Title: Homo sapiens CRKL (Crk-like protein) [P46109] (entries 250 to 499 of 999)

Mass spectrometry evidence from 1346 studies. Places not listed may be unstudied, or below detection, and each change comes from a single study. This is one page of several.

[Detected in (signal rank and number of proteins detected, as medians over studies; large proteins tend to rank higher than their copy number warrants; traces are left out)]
* MFM223 and MDA-MB-231 cells [#1400 of 6900 (1 study)]
* OE19 cells [#990 of 3200 (1 study)]
* embryonic stem cells [#1500 of 7100 (6 studies, 930 to 2300)]
* ovary [#1000 of 3600 (2 studies, 940 to 1200)]
* CCRF-CEM cells [#1100 of 3600 (1 study)]
* PL-21 cells [#1300 of 5700 (1 study)]
* glioblastoma tumor [#980 of 3100 (1 study)]
* iPSC-derived cortical neurons [#1300 of 5500 (2 studies, 700 to 1900)]
* HK-2 cells [#1200 of 4600 (2 studies, 650 to 1700)]
* tumor interstitial fluid [#840 of 2200 (1 study)]
* skin organoid epidermis [#1500 of 7100 (1 study)]
* mature monocyte-derived dendritic cells (Homo sapiens with human herpesvirus 1) [#1100 of 3800 (1 study)]
* pancreatic islets [#1300 of 5200 (2 studies, 1200 to 1400)]
* OMM2.5 cells [#1000 of 3400 (1 study)]
* iPSC-derived neural stem cells (Homo sapiens with Zika virus) [#690 of 1500 (1 study)]
* MIA PaCa-2 cells [#1300 of 5200 (11 studies, middle half 1100 to 1400)]
* sensorimotor cortex [#1000 of 3200 (1 study)]
* LUHMES cells [#1200 of 4700 (2 studies, 1100 to 1400)]
* HFFF-TERT fibroblasts (Homo sapiens with Human betaherpesvirus 5) [#1500 of 7000 (2 studies, 1300 to 1700)]
* OE33 cells [#1200 of 4600 (2 studies, 810 to 1600)]
* SK-MEL-28 cells [#1500 of 7000 (2 studies)]
* Expi293F cells [#1000 of 3400 (1 study)]
* lung microvascular endothelial cells [#1200 of 4600 (1 study)]
* blood neutrophils [#1100 of 4000 (7 studies, 1000 to 2200)]
* WM239A cells [#1500 of 7200 (1 study)]
* activated CD4+ T cells [#1100 of 3400 (1 study)]
* middle temporal gyrus [#1000 of 3200 (1 study)]
* iPSC-derived endothelial cells [#1500 of 6700 (1 study)]
* colorectal adenoma [#1300 of 5200 (2 studies, 890 to 1700)]
* JJN-3 cells [#1700 of 8400 (1 study)]
* MEG-01 cells [#1600 of 7300 (2 studies, 1100 to 2000)]
* MO3.13 cells [#920 of 2600 (2 studies, 760 to 1100)]
* monocyte-derived mature dendritic cells (Homo sapiens with Human alphaherpesvirus 2) [#1100 of 3900 (1 study)]
* HSB-2 cells [#1000 of 3300 (1 study)]
* iPS cells [#1100 of 3400 (5 studies, 960 to 1100)]
* peripheral blood leukemia cells [#1400 of 5600 (3 studies, 1300 to 2200)]
* jejunal enterocytes [#1400 of 6200 (1 study)]
* iPSC-derived cardiac cells [#1500 of 6800 (1 study)]
* CD34+ bone marrow cells [#1200 of 4100 (1 study)]
* vertebra [#1400 of 5700 (1 study)]
* THP-1 cells (Homo sapiens with Mycobacterium marinum) [#1000 of 3100 (1 study)]
* AMO-1 cells [#1200 of 3900 (2 studies, 770 to 1500)]
* mature monocyte-derived dendritic cells [#1100 of 3800 (1 study)]
* coronary artery endothelial cells [#1200 of 3900 (4 studies, 980 to 1300)]
* SW480 cells [#1500 of 6900 (7 studies, 1300 to 3500)]
* HUVEC [#1500 of 6300 (6 studies, 1100 to 2900)]
* white matter [#1000 of 3100 (4 studies, 830 to 1200)]
* LS180 cells [#1900 of 11000 (1 study)]
* SW620 cells [#1300 of 5000 (6 studies, 910 to 3200)]
* OVSAHO cells [#1300 of 5000 (1 study)]
* VCaP cells [#1500 of 6300 (2 studies, 1400 to 1600)]
* blastocyst [#1400 of 5800 (1 study)]
* Huh7 cells (Homo sapiens with SARS coronavirus) [#1500 of 6500 (1 study)]
* organotypic epidermis [#1500 of 6700 (1 study)]
* breast tumor [#1300 of 4600 (5 studies, 310 to 2300)]
* RD cells [#1600 of 7700 (2 studies, 940 to 2400)]
* esophagus [#1400 of 5800 (3 studies, 920 to 2000)]
* heart left ventricle [#1200 of 4300 (4 studies, 710 to 1500)]
* hippocampus [#1200 of 4100 (4 studies, 750 to 1500)]
* skin-derived mast cells [#1200 of 4100 (1 study)]
* perirhinal cortex [#1300 of 4900 (1 study)]
* tumor [#1500 of 6200 (1 study)]
* lymph node perfusate [#720 of 1500 (1 study)]
* monocyte-derived mature dendritic cells [#1200 of 3900 (1 study)]
* SeAx cells [#1100 of 3500 (1 study)]
* HT-29 cells [#1600 of 7100 (6 studies, 900 to 2100)]
* prostate cancer organoids [#1600 of 7100 (1 study)]
* 1BR3-hTERT cells [#1600 of 7400 (1 study)]
* 293T cells [#1400 of 5400 (2 studies, 980 to 1800)]
* PeTa cells [#1100 of 3700 (1 study)]
* type 2 skeletal muscle fibers [#830 of 1900 (1 study)]
* HCT116 cells [#1400 of 5300 (33 studies, middle half 1200 to 1600)]
* OCI-AML5 cells [#1500 of 5900 (1 study)]
* PEER cells [#1100 of 3400 (1 study)]
* PSN1 cells [#1800 of 8900 (1 study)]
* TT cells [#1700 of 8100 (1 study)]
* skeletal muscle fibers [#920 of 2300 (4 studies, 610 to 1000)]
* RS4;11 cells [#1500 of 5800 (1 study)]
* THP-1 cells (Homo sapiens with Semliki Forest virus) [#1300 of 4900 (1 study)]
* left ventricle [#1400 of 5000 (5 studies, 1000 to 2100)]
* lung [#1200 of 4000 (8 studies, middle half 1100 to 1400)]
* Huh7 cells [#1600 of 7000 (12 studies, middle half 1100 to 2200)]
* osteosarcoma cells [#1600 of 7100 (1 study)]
* pancreatic duct-like organoids [#1400 of 5200 (2 studies, 1200 to 1600)]
* Calu-3 cells [#1700 of 7400 (2 studies, 860 to 2500)]
* BT-474 cells [#1500 of 5800 (4 studies, 830 to 2200)]
* cholangiocytes [#1700 of 7500 (1 study)]
* NCI-H2030 cells [#1500 of 5600 (2 studies, 950 to 2000)]
* U251 cells [#1400 of 5400 (3 studies, 1000 to 1600)]
* kidney endothelial cells [#1800 of 8500 (1 study)]
* bone marrow [#1200 of 3800 (2 studies, 1200 to 1300)]
* fibroblasts (Homo sapiens with human cytomegalovirus) [#1600 of 6600 (1 study)]
* EOL-1 cells [#1500 of 5900 (1 study)]
* WPMY-1 cells [#1100 of 3100 (1 study)]
* cancer-associated fibroblasts [#1600 of 6700 (2 studies, 1200 to 2000)]
* HEL92.1.7 cells [#1500 of 5800 (1 study)]
* RPE1 cells [#1200 of 3800 (4 studies, 1100 to 1300)]
* Patu-T cells [#1000 of 2800 (1 study)]
* NCI-H1568 cells [#1600 of 7200 (1 study)]
* Caco-2 cells (Homo sapiens with Severe acute respiratory syndrome coronavirus 2) [#1400 of 5100 (4 studies, 1100 to 1800)]
* HFFF-TERT fibroblasts [#1600 of 6900 (2 studies, 1200 to 2000)]
* Flp-In T-REx 293 cells [#1800 of 8300 (1 study)]
* bronchoalveolar lavage fluid [#870 of 2000 (3 studies, 770 to 3000)]
* bronchial epithelial cells [#1300 of 4600 (2 studies, 1000 to 1600)]
* aortic smooth muscle cells [#1400 of 5300 (1 study)]
* dorsolateral prefrontal cortex [#1000 of 2800 (1 study)]
* MCF-7 cells [#1300 of 4600 (31 studies, middle half 1100 to 1600)]
* OECM-1 cells [#1600 of 6700 (1 study)]
* cortical neurons [#910 of 2200 (1 study)]
* iPSC-derived myoblasts [#1500 of 5700 (1 study)]
* U1 cells (Homo sapiens with Human immunodeficiency virus 1) [#1600 of 6400 (1 study)]
* CD8+ T cell clones [#1100 of 2800 (1 study)]
* brain endothelial cells [#1800 of 8500 (1 study)]
* hepatocyte-like cells [#1100 of 3300 (1 study)]
* HFFF-TERT fibroblasts (Homo sapiens with Vaccinia virus) [#1600 of 6900 (2 studies, 1300 to 2000)]
* SUM159PT cells [#1500 of 5600 (6 studies, 780 to 2100)]
* SKM-1 cells [#1500 of 6000 (1 study)]
* colorectal tumor [#1400 of 5100 (4 studies, 770 to 1700)]
* HK-2 cells (Homo sapiens with Severe acute respiratory syndrome coronavirus 2) [#1300 of 4300 (1 study)]
* T2 cells [#1400 of 4700 (1 study)]
* MCF7 and T47D cells [#1700 of 7400 (1 study)]
* hematopoietic stem cells [#1200 of 3500 (1 study)]
* lung endothelial cells [#1800 of 8500 (1 study)]
* monocyte-derived mature dendritic cells (Homo sapiens with Human alphaherpesvirus 1) [#1300 of 3900 (1 study)]
* OCI-AML2 cells [#1500 of 5200 (2 studies, 1100 to 1800)]
* Kasumi-1 cells [#1300 of 4500 (3 studies, 1100 to 1500)]
* Caco-2 cells [#1400 of 4900 (6 studies, 1000 to 1700)]
* OVCAR-8 cells [#1600 of 6000 (3 studies, 700 to 2000)]
* RD cells (Homo sapiens with Enterovirus A71) [#1000 of 2600 (1 study)]
* KG-1a cells [#1600 of 6000 (1 study)]
* BxPC-3 cells [#1200 of 3300 (3 studies, 1200 to 1600)]
* Caki-2 cells [#1200 of 3300 (1 study)]
* paraganglioma [#1200 of 3500 (1 study)]
* MOLT-4 cells [#1500 of 5600 (2 studies, 860 to 2200)]
* 293T cells (Homo sapiens with Severe acute respiratory syndrome coronavirus 2) [#1800 of 7600 (1 study)]
* TIG-3 cells [#1700 of 6700 (1 study)]
* high-grade glioma [#1200 of 3500 (2 studies, 1000 to 1400)]
* liver endothelial cells [#1900 of 8400 (1 study)]
* gingival fibroblasts (Homo sapiens with Human alphaherpesvirus 1) [#1500 of 5200 (1 study)]
* blood outgrowth endothelial cells [#1900 of 8300 (1 study)]
* CD34+ hematopoietic stem/progenitor cells [#1700 of 7000 (1 study)]
* iPSC-derived microglia [#1700 of 6700 (2 studies, 1500 to 1800)]
* cardiac endothelial cells [#1900 of 8400 (1 study)]
* cartilage chondrocytes [#1100 of 3100 (1 study)]
* NCH82 cells [#1000 of 2600 (1 study)]
* occipital cortex [#1300 of 3800 (1 study)]
* NBL-S cells [#1300 of 3900 (1 study)]
* lung tumor [#1500 of 5700 (4 studies, 780 to 2700)]
* C1R cells [#970 of 2200 (1 study)]
* MOLT-16 cells [#1200 of 3400 (1 study)]
* SK-OV-3 cells [#1300 of 3900 (5 studies, 300 to 2400)]
* midbrain organoids [#1000 of 2500 (1 study)]
* brainstem organoids [#1100 of 3000 (1 study)]
* chronic lymphocytic leukemia cells [#1300 of 3800 (3 studies, 850 to 1300)]
* enteroids [#1600 of 6300 (1 study)]
* cardiac fibroblasts [#1300 of 3900 (1 study)]
* Panc 10.05 cells [#1500 of 5500 (1 study)]
* HFFF-TERT fibroblasts (Homo sapiens with human cytomegalovirus) [#1600 of 5800 (1 study)]
* KM12C cells [#1700 of 6800 (1 study)]
* skeletal muscle [#1000 of 2400 (13 studies, middle half 940 to 1400)]
* mitral valve [#1100 of 3000 (1 study)]
* olfactory neuroepithelial cells [#1100 of 2900 (1 study)]
* urinary bladder [#1400 of 4600 (1 study)]
* HUVEC-CS cells [#1600 of 5900 (1 study)]
* KG-1 cells [#1600 of 6000 (1 study)]
* Huh7 cells (Homo sapiens with MERS coronavirus) [#1700 of 6900 (1 study)]
* iPSC-derived cardiomyocytes [#1400 of 4600 (8 studies, middle half 1200 to 1500)]
* adrenal gland [#1700 of 6300 (3 studies, 1300 to 2400)]
* cultured breast cell line [#1800 of 6900 (1 study)]
* BT-549 cells [#1600 of 5900 (4 studies, 680 to 1700)]
* iPSC-derived neural stem cells (Homo sapiens with Dengue virus) [#820 of 1500 (1 study)]
* CD8+ T cells [#1100 of 2600 (3 studies, 720 to 1400)]
* umbilical vein endothelial cells [#1600 of 5600 (4 studies, 1100 to 1800)]
* pleura [#1600 of 5500 (1 study)]
* ME-1 cells [#1600 of 5800 (1 study)]
* lymphoblastoid cells [#1300 of 3600 (2 studies, 1200 to 1400)]
* A673 cells [#1600 of 5900 (2 studies, 1000 to 2300)]
* cultured cancer cells [#1900 of 8300 (1 study)]
* skull [#1500 of 5100 (1 study)]
* giant cell tumor of bone cells [#1800 of 7000 (1 study)]
* 1411H cells [#970 of 2100 (1 study)]
* pancreatic tumor [#1500 of 5100 (4 studies, 1100 to 1800)]
* A549 cells [#1700 of 6300 (26 studies, middle half 1400 to 2000)]
* gingival crevicular fluid (Homo sapiens with microbial community) [#1100 of 2500 (1 study)]
* type 1 skeletal muscle fibers [#930 of 1900 (1 study)]
* intestinal epithelial cell monolayers [#1600 of 5500 (1 study)]
* bone marrow leukemic blasts [#1000 of 2200 (1 study)]
* cancer cell lines [#1800 of 6900 (2 studies, 1400 to 2200)]
* SU.86.86 cells [#1900 of 7900 (1 study)]
* Hs 578T cells [#1600 of 5600 (2 studies, 920 to 2300)]
* CA1 region of hippocampus [#1600 of 5300 (1 study)]
* ARPE-19 cells [#1800 of 6600 (2 studies, 680 to 2800)]
* KM12SM cells [#1800 of 6700 (1 study)]
* NB4 cells [#1500 of 4900 (2 studies, 1500 to 1600)]
* AGS cells [#1600 of 5300 (3 studies, 1400 to 1600)]
* SIG-M5 cells [#1700 of 5800 (1 study)]
* imBMEP-A cells [#1300 of 3500 (1 study)]
* pancreatic β-like cell spheroids [#1100 of 2400 (1 study)]
* PLB-985 cells [#1700 of 5900 (1 study)]
* lung adenocarcinoma cells [#1800 of 7100 (2 studies, 1600 to 2100)]
* ERα-CALUX cells [#1500 of 4700 (1 study)]
* MDA-MB-231 cells [#1500 of 4700 (33 studies, middle half 1300 to 1900)]
* NLF cells [#1300 of 3600 (1 study)]
* primary hepatocytes [#1600 of 5400 (2 studies, 1300 to 1900)]
* heart [#1400 of 4200 (3 studies, 330 to 1800)]
* iPSC-derived astrocytes (Homo sapiens with JC polyomavirus) [#1900 of 7600 (1 study)]
* SK-N-SH cells (Homo sapiens with Japanese encephalitis virus) [#1200 of 3200 (1 study)]
* craniopharyngioma [#1300 of 3600 (1 study)]
* WaGa cells (Homo sapiens with Merkel cell polyomavirus) [#1400 of 4200 (1 study)]
* T-ALL cells [#1900 of 7500 (1 study)]
* Huh7 cells (Homo sapiens with Severe acute respiratory syndrome coronavirus 2) [#1700 of 5900 (2 studies, 1300 to 2100)]
* iPSC-derived neural stem cells [#850 of 1500 (1 study)]
* ovarian tumor [#1900 of 7300 (3 studies, 1500 to 1900)]
* RT-112 cells [#1100 of 2600 (2 studies, 660 to 1600)]
* liver sinusoidal endothelial cells [#1800 of 6800 (1 study)]
* limbal epithelial stem cells [#1400 of 4100 (1 study)]
* induced neurons [#1700 of 5900 (5 studies, 630 to 3300)]
* breast [#1400 of 4200 (4 studies, 1100 to 2100)]
* monocyte-derived macrophages [#1700 of 5700 (6 studies, 1100 to 2500)]
* NCI-H929 cells [#2000 of 8500 (1 study)]
* DLD-1 cells [#1500 of 4600 (7 studies, 1100 to 2400)]
* HMEC-1 cells [#1300 of 3300 (1 study)]
* embryoid bodies [#1900 of 7200 (1 study)]
* MRC-5 cells [#1500 of 4700 (2 studies, 1300 to 1800)]
* SUIT-2.028 cells [#930 of 1700 (1 study)]
* HFF-1 cells (Homo sapiens with Human betaherpesvirus 5) [#1600 of 5100 (1 study)]
* SK-N-SH cells (Homo sapiens with West Nile virus) [#1300 of 3200 (1 study)]
* intermediate monocytes [#1400 of 4100 (1 study)]
* ML-2 cells [#1700 of 5800 (1 study)]
* thyroid gland [#1400 of 4100 (2 studies, 1200 to 1700)]
* 451Lu cells [#1400 of 4000 (1 study)]
* skin [#1400 of 3700 (7 studies, 780 to 1800)]
* MUTZ-3 cells [#1500 of 4200 (1 study)]
* MDA-MB-436 cells [#910 of 1600 (1 study)]
* microglia [#1900 of 7200 (1 study)]
* bone marrow mesenchymal stromal cells [#1600 of 4800 (2 studies, 1500 to 1600)]
* Hs68 cells [#760 of 1200 (1 study)]
* colon goblet cells [#1900 of 6800 (1 study)]
* pericytes (Homo sapiens with Severe acute respiratory syndrome coronavirus 2) [#1800 of 6500 (1 study)]
* ovarian clear cell carcinoma cells [#1800 of 6100 (1 study)]
* A375 cells [#1800 of 6000 (13 studies, middle half 1500 to 1800)]
* transplanted colon organoids [#1600 of 4700 (1 study)]
* prefrontal cortex [#920 of 1600 (3 studies, 610 to 1400)]
* monocytes (Homo sapiens with Zika virus) [#1200 of 2800 (1 study)]
* 1321N1 cells [#2400 of 11000 (1 study)]
* LS1034 cells [#2000 of 7900 (1 study)]
* internal thoracic artery endothelial cells [#1200 of 3000 (1 study)]
* HFF-1 cells [#1600 of 4700 (4 studies, 1100 to 1900)]
* UT-7 cells [#1800 of 5900 (1 study)]
* A549 cells (Homo sapiens with Influenza A virus) [#1900 of 7100 (4 studies, 920 to 5100)]